LOC100305543 (PITH domain-containing protein), Glycine max

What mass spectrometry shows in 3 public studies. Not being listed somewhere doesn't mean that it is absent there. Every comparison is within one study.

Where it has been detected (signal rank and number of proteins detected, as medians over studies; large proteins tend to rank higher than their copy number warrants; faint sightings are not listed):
  seed [#530 of 3500 (1 study)]
  alternative protein food [#1200 of 4300 (1 study)]
  root [#2300 of 5500 (1 study)]